## Plasma metabolites of uninfected female NZO/HILtJ mice (rows 1–232 of 696)

New Zealand Obese (NZO/HILtJ) mice carry polygenic obesity and insulin resistance. Uninfected females injected with vehicle served as controls for a multi-strain study of Plasmodium chabaudi infection. Their plasma was collected by cardiac puncture and analysed by untargeted GC/LC-MS.

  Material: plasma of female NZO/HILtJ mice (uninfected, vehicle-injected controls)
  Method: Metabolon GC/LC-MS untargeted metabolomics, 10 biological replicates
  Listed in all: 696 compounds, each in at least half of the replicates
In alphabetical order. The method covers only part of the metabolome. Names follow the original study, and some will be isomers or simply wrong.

  1,2,3-Benzenetriol sulfate
  1,5-Anhydroglucitol
  1-Carboxyethylisoleucine  detected in 9 of 10
  1-Carboxyethylleucine
  1-Carboxyethylphenylalanine
  1-Carboxyethyltyrosine
  1-Carboxyethylvaline
  1-Methyl-4-imidazoleacetic acid
  1-Methyl-5-imidazoleacetic acid
  1-Methyladenosine
  1-Methylhistamine
  1-Methylhistidine
  1-Methylinosine
  1-Methylnicotinamide
  1-Pyrroline-5-carboxylic acid  detected in 9 of 10
  1-Ribosylimidazoleacetic acid (tentative)
  12,13-DiHOME
  12-HEPE
  12-HETE
  13-HODE or 9-HODE
  14-HDoHE or 17-HDoHE
  16-Hydroxypalmitic acid
  18-Methylnonadecanoic acid  detected in 7 of 10
  2'-Deoxycytidine
  2'-Deoxyuridine
  2'-O-Methylcytidine
  2'-O-Methyluridine
  2,3-Dihydroxy-5-methylthio-4-pentenoic acid (tentative)
  2,3-Dihydroxyisovaleric acid
  2,6-Dihydroxybenzoic acid
  2,8-Quinolinediol sulfate
  2-(4-Hydroxyphenyl)propionic acid
  2-Aminoadipic acid
  2-Aminoheptanoic acid
  2-Aminooctanoic acid
  2-Aminophenol sulfate
  2-Butenoylglycine
  2-Furoylglycine  detected in 7 of 10
  2-Hydroxy-3-methylvaleric acid
  2-Hydroxyadipic acid
  2-Hydroxybutyric acid or 2-Hydroxyisobutyric acid
  2-Hydroxydecanoic acid
  2-Hydroxyglutaric acid
  2-Hydroxyisocaproic acid
  2-Hydroxyisovaleric acid
  2-Hydroxylauric acid
  2-Hydroxyoctanoic acid
  2-Hydroxypalmitic acid
  2-Hydroxyphenylacetic acid  detected in 9 of 10
  2-Hydroxystearic acid  detected in 6 of 10
  2-Isopropylmalic acid
  2-Methylbutyrylglycine
  2-Oxindole-3-acetic acid
  2-Oxoadipic acid
  2-Oxoarginine (tentative)
  2-Oxoglutaric acid
  2S,3R-Dihydroxybutyric acid
  3,4-Dihydroxybutyric acid
  3-(3-Hydroxyphenyl)propionic acid
  3-(3-Hydroxyphenyl)propionic acid sulfate
  3-(4-Hydroxyphenyl)lactic acid
  3-(4-Hydroxyphenyl)propionic acid
  3-Acetylphenol sulfate
  3-Amino-2-piperidone
  3-Hydroxy-2-ethylpropionic acid
  3-Hydroxy-3-methylglutaric acid
  3-Hydroxyadipic acid (tentative)
  3-Hydroxybutyric acid
  3-Hydroxycinnamic acid sulfate
  3-Hydroxydecanoic acid
  3-Hydroxydodecanoic acid
  3-Hydroxyhexadecanoic acid  detected in 6 of 10
  3-Hydroxyhexanoic acid
  3-Hydroxyhexanoylcarnitine  detected in 7 of 10
  3-Hydroxyisobutyric acid
  3-Hydroxyisovaleric acid
  3-Hydroxyoctanoic acid
  3-Hydroxyoleic acid (tentative)
  3-Hydroxypropylmercapturic acid
  3-Hydroxypyridine sulfate
  3-Hydroxysebacic acid
  3-Hydroxystearic acid
  3-Hydroxytetradecanoic acid
  3-Methoxytyrosine
  3-Methyl-2-oxobutanoic acid
  3-Methyl-2-oxopentanoic acid
  3-Methylcrotonylglycine
  3-Methylglutaconic acid
  3-Methylhistidine
  3-Phosphoglyceric acid
  3-Ureidoisobutyric acid  detected in 9 of 10
  3-Ureidopropionic acid
  4-Acetamidobutanoic acid
  4-Acetylphenol sulfate  detected in 8 of 10
  4-Allylphenol sulfate  detected in 7 of 10
  4-Ethylcatechol sulfate
  4-Guanidinobutanoic acid
  4-Hydroxybenzaldehyde  detected in 9 of 10
  4-Hydroxybutyric acid
  4-Hydroxycinnamic acid
  4-Hydroxycinnamic acid sulfate
  4-Hydroxyhippuric acid
  4-Hydroxyphenylacetic acid
  4-Hydroxyphenylacetic acid sulfate
  4-Hydroxyphenylpyruvic acid
  4-Methoxyphenol sulfate
  4-Methyl-2-oxopentanoic acid
  4-Methylcatechol sulfate
  4-Methylhexanoylglycine
  4-Pyridoxic acid
  4-Vinylphenol sulfate
  5'-Methylthioadenosine
  5,6-Dihydrouracil
  5,6-Dihydrouridine
  5-Hydroxyhexanoic acid
  5-Hydroxyindoleacetic acid
  5-Hydroxylysine
  5-Methyl-2'-deoxycytidine
  5-Methylcytidine
  5-Methyluridine
  6-Hydroxyindole sulfate
  6-Oxopiperidine-2-carboxylic acid
  7-Ketodeoxycholic acid
  7-Methylguanine
  7alpha-Hydroxy-3-oxo-4-cholestenoic acid
  9,10-DiHOME
  Adenine
  Adenosine  detected in 9 of 10
  Adipic acid
  ADMA or SDMA
  ADP-ribose
  Alanine
  Allantoin
  alpha-Ketoglutaramate (tentative)
  alpha-Tocopherol
  AMP
  Anserine
  Arabinose  detected in 6 of 10
  Arabitol or Xylitol
  Arabonic acid or Xylonic acid
  Arachidonic acid
  Arginine
  Argininic acid (tentative)
  Asparagine
  Aspartic acid
  Azelaic acid
  Benzoic acid
  beta-Muricholic acid
  beta-Sitosterol
  Betaine
  Bilirubin (tentative)  detected in 9 of 10
  Biliverdin
  Biopterin
  Butyrylglycine
  C-Glycosyltryptophan
  Caffeic acid sulfate
  cAMP
  Campesterol
  CAR 10:0
  CAR 10:1
  CAR 12:0
  CAR 12:1
  CAR 14:0
  CAR 14:1 (tentative)
  CAR 15:0 (tentative)
  CAR 16:0
  CAR 16:0;OH
  CAR 16:1 (tentative)
  CAR 17:0 (tentative)  detected in 9 of 10
  CAR 18:0
  CAR 18:1
  CAR 18:1;DC (tentative)
  CAR 18:1;OH
  CAR 18:2 (tentative)
  CAR 18:3 (tentative)
  CAR 20:0 (tentative)  detected in 9 of 10
  CAR 20:1 (tentative)
  CAR 20:2 (tentative)
  CAR 20:3 (tentative)
  CAR 20:4
  CAR 22:0 (tentative)
  CAR 22:1 (tentative)  detected in 7 of 10
  CAR 22:6 (tentative)  detected in 9 of 10
  CAR 24:0 (tentative)
  CAR 24:1 (tentative)
  CAR 2:0
  CAR 3:0
  CAR 3:0;DC
  CAR 4:0
  CAR 4:0;OH
  CAR 5:0
  CAR 5:0;DC
  CAR 6:0
  CAR 6:0;DC
  CAR 6:0;OH
  CAR 8:0
  CAR 8:0;DC
  Carboxyethyl-GABA
  Carnitine
  Carnosine
  Carotene diol
  Catechol sulfate
  Cer 17:1;O2/16:0 (tentative)
  Cer 18:0;O2/16:0
  Cer 18:1;O2/14:0 or Cer 16:1;O2/16:0 (tentative)  detected in 5 of 10
  Cer 18:1;O2/16:0
  Cer 18:1;O2/17:0 (tentative)  detected in 9 of 10
  Cer 18:1;O2/18:0 (tentative)
  Cer 18:1;O2/24:2 (tentative)
  Cer 18:2;O2/22:0 (tentative)
  Cer 38:1;O2 (tentative)
  Cer 40:2;O2 (tentative)
  Cholest-4-en-3-one
  Cholesterol
  Cholic acid
  Choline
  Citric acid
  Citrulline
  CMPF (tentative)
  Corticosterone
  Creatine
  Creatinine
  Cystathionine  detected in 9 of 10
  Cysteine
  Cysteine-glutathione disulfide
  Cystine
  Cytidine
  Cytosine
  Daidzein
  Daidzein 7-O-glucuronide
  Daidzein sulfate
  Deoxycarnitine

Alongside host lipids and amino acids, the list contains ketone bodies such as 3-hydroxybutyric acid, a broad range of acylcarnitines and diet- and microbe-derived aromatic compounds. Heme and biliverdin were detected and may partly reflect hemolysis during collection.